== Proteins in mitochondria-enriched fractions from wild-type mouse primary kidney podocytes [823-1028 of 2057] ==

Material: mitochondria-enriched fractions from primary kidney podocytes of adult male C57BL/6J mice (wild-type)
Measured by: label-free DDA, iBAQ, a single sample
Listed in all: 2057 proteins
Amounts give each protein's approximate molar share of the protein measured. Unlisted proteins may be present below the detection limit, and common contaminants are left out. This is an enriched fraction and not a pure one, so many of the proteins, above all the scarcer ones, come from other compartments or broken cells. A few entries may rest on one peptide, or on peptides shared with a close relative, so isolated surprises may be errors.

Ilk (Scaffold protein ILK): 37 ppm, annotated in: cell junction and focal adhesion; Mapt (Microtubule-associated protein tau): 37 ppm, annotated in: cytoplasm and cytosol; Sec22b (Vesicle-trafficking protein SEC22b): 37 ppm, annotated in: endoplasmic reticulum and Golgi; Sdhaf2 (Succinate dehydrogenase assembly factor 2, mitochondrial): 37 ppm, annotated in: mitochondrion; Bcl2l13 (Bcl-2-like protein 13): 37 ppm, annotated in: mitochondrion; Rps15a (Small ribosomal subunit protein uS8): 37 ppm, annotated in: cytoplasm and nucleus; Mrps10 (Small ribosomal subunit protein uS10m): 37 ppm, annotated in: mitochondrion; Lactb (Serine beta-lactamase-like protein LACTB, mitochondrial): 37 ppm, annotated in: mitochondrion; Mmaa (Methylmalonic aciduria type A homolog, mitochondrial): 36 ppm, annotated in: mitochondrion and cytoplasm; Pls3 (Plastin-3): 36 ppm, annotated in: cytoplasm; Lactb2 (Endoribonuclease LACTB2): 36 ppm, annotated in: mitochondrion; Rpl4 (Large ribosomal subunit protein uL4): 36 ppm, annotated in: cytoplasm.
Adh5 (Alcohol dehydrogenase class-3): 36 ppm, annotated in: cytoplasm; Cltc (Clathrin heavy chain 1): 36 ppm, annotated in: cytoplasmic vesicle membrane and membrane; Itga3 (Integrin alpha-3): 36 ppm, annotated in: cell membrane and cell projection; Ifitm2 (Interferon-induced transmembrane protein 2): 36 ppm, annotated in: cell membrane and lysosome; Tmem205 (Transmembrane protein 205): 36 ppm, annotated in: membrane; Gstp1 (Glutathione S-transferase P 1): 36 ppm, annotated in: cytoplasm and mitochondrion; Hnrnpk (Heterogeneous nuclear ribonucleoprotein K): 36 ppm, annotated in: cytoplasm and nucleus; Rpn2 (Dolichyl-diphosphooligosaccharide--protein glycosyltransferase subunit 2): 35 ppm, annotated in: endoplasmic reticulum; Ptbp1 (Polypyrimidine tract-binding protein 1): 35 ppm, annotated in: nucleus; Cttn (Src substrate cortactin): 35 ppm, annotated in: cytoplasm and cytoskeleton; Ctnnb1 (Catenin beta-1): 35 ppm, annotated in: cytoplasm and nucleus; Mrpl14 (Large ribosomal subunit protein uL14m): 35 ppm, annotated in: mitochondrion.
Rpl32 (Large ribosomal subunit protein eL32): 35 ppm, annotated in: cytoplasm; Gm6251 (predicted gene 6251): 35 ppm; Arhgap1 (Rho GTPase-activating protein 1): 35 ppm, annotated in: cytoplasm; Gnai1 (Guanine nucleotide-binding protein G(i) subunit alpha-1): 35 ppm, annotated in: nucleus and cytoplasm; Tbrg4 (FAST kinase domain-containing protein 4): 35 ppm, annotated in: mitochondrion; Palm (Paralemmin-1): 35 ppm, annotated in: cell membrane and cell projection; Dao (D-amino-acid oxidase): 34 ppm, annotated in: peroxisome and cytoplasm; Bckdk (Branched-chain alpha-ketoacid dehydrogenase kinase): 34 ppm, annotated in: mitochondrion; Dnajc11 (DnaJ homolog subfamily C member 11): 34 ppm, annotated in: mitochondrion; Clcnkb (Chloride channel protein ClC-Kb): 34 ppm, annotated in: basolateral cell membrane; Gnas (GNAS (guanine nucleotide binding protein, alpha stimulating) complex locus): 34 ppm; Cmc2 (COX assembly mitochondrial protein 2 homolog): 33 ppm, annotated in: mitochondrion.
Rps4x (Small ribosomal subunit protein eS4): 33 ppm, annotated in: cytoplasm and nucleus; Slirp (SRA stem-loop-interacting RNA-binding protein, mitochondrial): 33 ppm, annotated in: mitochondrion and nucleus; Slc25a35 (Solute carrier family 25 member 35): 33 ppm, annotated in: mitochondrion; Mff (Mitochondrial fission factor): 33 ppm, annotated in: mitochondrion and peroxisome; Eef1g (Elongation factor 1-gamma): 33 ppm; Itgb3 (Integrin beta-3): 33 ppm, annotated in: cell membrane and cell projection; Mrpl46 (Large ribosomal subunit protein mL46): 33 ppm, annotated in: mitochondrion; Mrpl43 (Large ribosomal subunit protein mL43): 33 ppm, annotated in: mitochondrion; Mrps22 (Small ribosomal subunit protein mS22): 32 ppm, annotated in: mitochondrion; Atp2a2 (Sarcoplasmic/endoplasmic reticulum calcium ATPase 2): 32 ppm, annotated in: endoplasmic reticulum and sarcoplasmic reticulum membrane; Sh3glb1 (Endophilin-B1): 32 ppm, annotated in: cytoplasm and Golgi; Acaa1b (3-ketoacyl-CoA thiolase B, peroxisomal): 32 ppm, annotated in: peroxisome.
Supv3l1 (ATP-dependent RNA helicase SUPV3L1, mitochondrial): 32 ppm, annotated in: nucleus and mitochondrion; Clic1 (Chloride intracellular channel protein 1): 32 ppm, annotated in: nucleus and cytoplasm; Opa3 (Optic atrophy 3 protein homolog): 32 ppm, annotated in: mitochondrion; Ugt1a7c (UDP glucuronosyltransferase 1 family, polypeptide A7C): 32 ppm; Ap1g1 (AP-1 complex subunit gamma-1): 32 ppm, annotated in: Golgi and cytoplasmic vesicle; Nfu1 (NFU1 iron-sulfur cluster scaffold homolog, mitochondrial): 32 ppm, annotated in: mitochondrion and cytoplasm; Aqp2 (Aquaporin-2): 31 ppm, annotated in: apical cell membrane and basolateral cell membrane; Calb1 (Calbindin): 31 ppm; Rpn1 (Dolichyl-diphosphooligosaccharide--protein glycosyltransferase subunit 1): 31 ppm, annotated in: endoplasmic reticulum; Slc25a1 (Tricarboxylate transport protein, mitochondrial): 31 ppm, annotated in: mitochondrion; Akr1b10 (aldo-keto reductase family 1, member B10 (aldose reductase)): 31 ppm; Lap3 (Cytosol aminopeptidase): 31 ppm, annotated in: cytoplasm.
Romo1 (Reactive oxygen species modulator 1): 31 ppm, annotated in: mitochondrion; Rpl28 (Large ribosomal subunit protein eL28): 30 ppm, annotated in: cytoplasm; Shmt2 (Serine hydroxymethyltransferase, mitochondrial): 30 ppm, annotated in: mitochondrion and cytoplasm; Ndufaf7 (Protein arginine methyltransferase NDUFAF7, mitochondrial): 30 ppm, annotated in: mitochondrion; Arl8a (ADP-ribosylation factor-like protein 8A): 30 ppm, annotated in: late endosome membrane and lysosome; Arl8b (ADP-ribosylation factor-like protein 8B): 30 ppm, annotated in: late endosome membrane and lysosome; Ctnnd1 (Catenin delta-1): 30 ppm, annotated in: cell junction and adherens junction; Uqcc1 (Ubiquinol-cytochrome c reductase complex assembly factor 1): 30 ppm, annotated in: mitochondrion and cytoplasmic vesicle; Ebp (3-beta-hydroxysteroid-Delta(8),Delta(7)-isomerase): 30 ppm, annotated in: endoplasmic reticulum and nucleus; Lasp1 (LIM and SH3 domain protein 1): 30 ppm, annotated in: cytoplasm and cell cortex; B2m (Beta-2-microglobulin): 30 ppm, annotated in: secreted; Atp6v0d1 (V-type proton ATPase subunit d 1): 30 ppm, annotated in: membrane and lysosome.
Rps25 (Small ribosomal subunit protein eS25): 30 ppm, annotated in: cytoplasm; Hyou1 (Hypoxia up-regulated protein 1): 29 ppm, annotated in: endoplasmic reticulum; Lama5 (Laminin subunit alpha-5): 29 ppm, annotated in: secreted and extracellular space; Mrps27 (Small ribosomal subunit protein mS27): 29 ppm, annotated in: cytoplasm and mitochondrion; Gnaq (Guanine nucleotide-binding protein G(q) subunit alpha): 29 ppm, annotated in: cell membrane and Golgi; Tmem11 (Transmembrane protein 11, mitochondrial): 29 ppm, annotated in: mitochondrion; Rpl13a (Large ribosomal subunit protein uL13): 29 ppm, annotated in: cytoplasm; Coq10b (Coenzyme Q-binding protein COQ10 homolog B, mitochondrial): 29 ppm, annotated in: mitochondrion; Oxnad1 (Oxidoreductase NAD-binding domain-containing protein 1): 29 ppm; Lamb2 (Laminin subunit beta-2): 28 ppm, annotated in: secreted and extracellular space; ND4 (NADH dehydrogenase subunit 4): 28 ppm; Aldoart1 (aldolase 1 A, retrogene 1): 28 ppm.
Tmem35 (transmembrane protein 35): 28 ppm; Rpsa (Small ribosomal subunit protein uS2): 28 ppm, annotated in: cell membrane and cytoplasm; Tamm41 (Phosphatidate cytidylyltransferase, mitochondrial): 28 ppm, annotated in: mitochondrion; Mlec (Malectin): 28 ppm, annotated in: endoplasmic reticulum; Reep5 (Receptor expression-enhancing protein 5): 28 ppm, annotated in: endoplasmic reticulum and sarcoplasmic reticulum membrane; Cds2 (Phosphatidate cytidylyltransferase 2): 28 ppm, annotated in: endoplasmic reticulum; Nccrp1 (F-box only protein 50): 28 ppm, annotated in: cytoplasm; Mrpl2 (Large ribosomal subunit protein uL2m): 28 ppm, annotated in: mitochondrion; Mcur1 (Mitochondrial calcium uniporter regulator 1): 28 ppm, annotated in: mitochondrion; Acsf2 (Medium-chain acyl-CoA ligase ACSF2, mitochondrial): 28 ppm, annotated in: mitochondrion; Tpd52 (Tumor protein D52): 27 ppm; Itgb6 (Integrin beta-6): 27 ppm, annotated in: cell membrane and cell junction.
Hint1 (Adenosine 5'-monophosphoramidase HINT1): 27 ppm, annotated in: cytoplasm and nucleus; Iqgap2 (Ras GTPase-activating-like protein IQGAP2): 27 ppm; Mmab (Corrinoid adenosyltransferase MMAB): 27 ppm, annotated in: mitochondrion; Pcbp1 (Poly(rC)-binding protein 1): 27 ppm, annotated in: nucleus and cytoplasm; Nubpl (Iron-sulfur cluster transfer protein NUBPL): 27 ppm, annotated in: mitochondrion; Cpq (Carboxypeptidase Q): 27 ppm, annotated in: endoplasmic reticulum and Golgi; Myof (Myoferlin): 27 ppm, annotated in: cell membrane and nucleus; Clpx (ATP-dependent clpX-like chaperone, mitochondrial): 27 ppm, annotated in: mitochondrion; Qdpr (Dihydropteridine reductase): 27 ppm; Ncl (Nucleolin): 26 ppm, annotated in: nucleus and nucleolus; Car5b (carbonic anhydrase 5b, mitochondrial): 26 ppm; H2-Q8 (H-2 class I histocompatibility antigen, Q8 alpha chain): 26 ppm, annotated in: membrane.
Rdh14 (Retinol dehydrogenase 14): 26 ppm; Vamp3 (Vesicle-associated membrane protein 3): 26 ppm, annotated in: early endosome membrane and recycling endosome membrane; Tmed10 (Transmembrane emp24 domain-containing protein 10): 26 ppm, annotated in: endoplasmic reticulum and Golgi; Cobll1 (Cordon-bleu protein-like 1): 26 ppm; Flot2 (Flotillin-2): 26 ppm, annotated in: cell membrane and membrane; Flna (Filamin-A): 26 ppm, annotated in: cytoplasm and cell cortex; Nme1 (Nucleoside diphosphate kinase A): 26 ppm, annotated in: cytoplasm and nucleus; Hoga1 (4-hydroxy-2-oxoglutarate aldolase, mitochondrial): 26 ppm, annotated in: mitochondrion; Rpl34 (Large ribosomal subunit protein eL34): 26 ppm, annotated in: cytoplasm and cytosol; Rpl34-ps1 (ribosomal protein L34, pseudogene 1): 26 ppm; Gfer (FAD-linked sulfhydryl oxidase ALR): 25 ppm, annotated in: mitochondrion; Txnrd2 (Thioredoxin reductase 2, mitochondrial): 25 ppm, annotated in: mitochondrion.
Lars2 (Probable leucine--tRNA ligase, mitochondrial): 25 ppm, annotated in: mitochondrion; Rpl36 (Large ribosomal subunit protein eL36): 25 ppm, annotated in: cytoplasm and cytosol; Ndrg2 (Protein NDRG2): 25 ppm, annotated in: cytoplasm and perinuclear region; Emb (Embigin): 25 ppm, annotated in: cell membrane and synapse; Pacsin2 (Protein kinase C and casein kinase substrate in neurons protein 2): 25 ppm, annotated in: cytoplasm and cytoskeleton; Slc25a27 (Mitochondrial uncoupling protein 4): 25 ppm, annotated in: mitochondrion and cell projection; Uqcc2 (Ubiquinol-cytochrome c reductase complex assembly factor 2): 25 ppm, annotated in: mitochondrion; Mrpl45 (Large ribosomal subunit protein mL45): 25 ppm, annotated in: mitochondrion; Abhd14b (Putative protein-lysine deacylase ABHD14B): 25 ppm, annotated in: cytoplasm and nucleus; Mrps15 (Small ribosomal subunit protein uS15m): 25 ppm, annotated in: mitochondrion; Nudt8 (Mitochondrial coenzyme A diphosphatase NUDT8): 25 ppm, annotated in: mitochondrion; Pck2 (Phosphoenolpyruvate carboxykinase [GTP], mitochondrial): 24 ppm, annotated in: mitochondrion.
Abcb7 (Iron-sulfur clusters transporter ABCB7, mitochondrial): 24 ppm, annotated in: mitochondrion; Pkp4 (Plakophilin-4): 24 ppm, annotated in: cell junction and desmosome; Ghitm (Growth hormone-inducible transmembrane protein): 24 ppm, annotated in: mitochondrion; Ak4 (Adenylate kinase 4, mitochondrial): 24 ppm, annotated in: mitochondrion; Atp6v1h (V-type proton ATPase subunit H): 24 ppm, annotated in: cytoplasmic vesicle and clathrin-coated vesicle membrane; Mrpl24 (Large ribosomal subunit protein uL24m): 24 ppm, annotated in: mitochondrion; Cdc42 (Cell division control protein 42 homolog): 23 ppm, annotated in: cell membrane and midbody; Ganab (Neutral alpha-glucosidase AB): 23 ppm, annotated in: endoplasmic reticulum and Golgi; Ctsc (Dipeptidyl peptidase 1): 23 ppm, annotated in: lysosome; Gpd1 (Glycerol-3-phosphate dehydrogenase [NAD(+)], cytoplasmic): 23 ppm, annotated in: cytoplasm; Coq10a (coenzyme Q10 homolog A (yeast)): 23 ppm; Slc3a2 (Amino acid transporter heavy chain SLC3A2): 23 ppm, annotated in: apical cell membrane and cell membrane.
Ddost (Dolichyl-diphosphooligosaccharide--protein glycosyltransferase 48 kDa subunit): 23 ppm, annotated in: endoplasmic reticulum; Gstm2 (Glutathione S-transferase Mu 2): 23 ppm, annotated in: cytoplasm; Rpl29 (Large ribosomal subunit protein eL29): 22 ppm, annotated in: cytoplasm; Tmem261 (transmembrane protein 261): 22 ppm; Rmdn3 (Regulator of microtubule dynamics protein 3): 22 ppm, annotated in: mitochondrion and cytoplasm; Rras (Ras-related protein R-Ras): 22 ppm, annotated in: cell membrane; Pls1 (Plastin-1): 22 ppm, annotated in: cytoplasm and cell projection; 74222 (septin 14): 22 ppm; Mrpl15 (Large ribosomal subunit protein uL15m): 22 ppm, annotated in: mitochondrion; Pgam1 (Phosphoglycerate mutase 1): 22 ppm; Rps10 (Small ribosomal subunit protein eS10): 22 ppm, annotated in: cytoplasm and nucleus; Sugct (Succinyl-CoA:glutarate CoA-transferase): 22 ppm, annotated in: mitochondrion.
Sptbn2 (spectrin beta, non-erythrocytic 2): 22 ppm; Tmco1 (Calcium load-activated calcium channel): 22 ppm, annotated in: endoplasmic reticulum and Golgi; Srsf3 (Serine/arginine-rich splicing factor 3): 21 ppm, annotated in: nucleus and cytoplasm; Atp6v1d (V-type proton ATPase subunit D): 21 ppm, annotated in: membrane and cytoplasmic vesicle; Rpl18a (Large ribosomal subunit protein eL20): 21 ppm, annotated in: cytoplasm; Rpl5 (Large ribosomal subunit protein uL18): 21 ppm, annotated in: cytoplasm and nucleus; Iqgap1 (Ras GTPase-activating-like protein IQGAP1): 21 ppm, annotated in: cell membrane and nucleus; Mrps31 (Small ribosomal subunit protein mS31): 21 ppm, annotated in: mitochondrion; Ppp1r1b (Protein phosphatase 1 regulatory subunit 1B): 21 ppm, annotated in: cytoplasm; Mpst (3-mercaptopyruvate sulfurtransferase): 21 ppm, annotated in: cytoplasm and mitochondrion; Flot1 (Flotillin-1): 21 ppm, annotated in: cell membrane and endosome; Slc9a3r1 (solute carrier family 9 (sodium/hydrogen exchanger), member 3 regulator 1): 21 ppm.
Dnajc5 (DnaJ homolog subfamily C member 5): 21 ppm, annotated in: cytoplasm and cytosol; Esam (Endothelial cell-selective adhesion molecule): 21 ppm, annotated in: cell junction and adherens junction; Ces2e (Pyrethroid hydrolase Ces2e): 21 ppm, annotated in: microsome; Kctd12 (BTB/POZ domain-containing protein KCTD12): 21 ppm, annotated in: presynaptic cell membrane and postsynaptic cell membrane; Rps24 (Small ribosomal subunit protein eS24): 21 ppm, annotated in: cytoplasm and nucleus; Tex35 (Testis-expressed protein 35): 20 ppm, annotated in: nucleus; Me2 (NAD-dependent malic enzyme, mitochondrial): 20 ppm, annotated in: mitochondrion; Acox3 (Peroxisomal acyl-coenzyme A oxidase 3): 20 ppm, annotated in: peroxisome; Timmdc1 (Complex I assembly factor TIMMDC1, mitochondrial): 20 ppm, annotated in: mitochondrion; Prosc (proline synthetase co-transcribed): 20 ppm; Rrbp1 (Ribosome-binding protein 1): 20 ppm, annotated in: endoplasmic reticulum; Mrpl38 (Large ribosomal subunit protein mL38): 20 ppm, annotated in: mitochondrion.
Faf2 (FAS-associated factor 2): 20 ppm, annotated in: cytoplasm and lipid droplet; Tecr (Very-long-chain enoyl-CoA reductase): 20 ppm, annotated in: endoplasmic reticulum; Acox2 (Peroxisomal acyl-coenzyme A oxidase 2): 20 ppm, annotated in: peroxisome; Wdr13 (WD repeat-containing protein 13): 20 ppm, annotated in: nucleus; Hmgn1 (Non-histone chromosomal protein HMG-14): 20 ppm, annotated in: nucleus and cytoplasm; Stx12 (Syntaxin-12): 20 ppm, annotated in: endosome membrane and Golgi; Ptcd3 (Small ribosomal subunit protein mS39): 20 ppm, annotated in: mitochondrion; Actr1a (Alpha-centractin): 20 ppm, annotated in: cytoplasm and cytoskeleton; Nucb1 (Nucleobindin-1): 20 ppm, annotated in: Golgi and cytoplasm; Pdlim2 (PDZ and LIM domain protein 2): 20 ppm, annotated in: cytoplasm and cytoskeleton; Ecsit (Evolutionarily conserved signaling intermediate in Toll pathway, mitochondrial): 19 ppm, annotated in: cytoplasm and nucleus; Iah1 (Isoamyl acetate-hydrolyzing esterase 1 homolog): 19 ppm.
Gatm (Glycine amidinotransferase, mitochondrial): 19 ppm, annotated in: mitochondrion; Maob (Amine oxidase [flavin-containing] B): 19 ppm, annotated in: mitochondrion; Ptms (Parathymosin): 19 ppm; Acot8 (Acyl-coenzyme A thioesterase 8): 19 ppm, annotated in: peroxisome; Timm10b (Mitochondrial import inner membrane translocase subunit Tim10 B): 19 ppm, annotated in: mitochondrion; Cecr5 (cat eye syndrome chromosome region, candidate 5): 19 ppm; Ptpmt1 (Phosphatidylglycerophosphatase and protein-tyrosine phosphatase 1): 19 ppm, annotated in: mitochondrion; Cd9 (CD9 antigen): 19 ppm, annotated in: cell membrane and membrane; Naga (Alpha-N-acetylgalactosaminidase): 19 ppm, annotated in: lysosome; Rer1 (Protein RER1): 19 ppm, annotated in: Golgi; Hmgn2 (Non-histone chromosomal protein HMG-17): 19 ppm, annotated in: nucleus and cytoplasm; Atp2b1 (Plasma membrane calcium-transporting ATPase 1): 19 ppm, annotated in: cell membrane and basolateral cell membrane.
Rpl37a (Large ribosomal subunit protein eL43): 19 ppm, annotated in: cytoplasm; Epb41l5 (Band 4.1-like protein 5): 18 ppm, annotated in: cytoplasm and cell junction.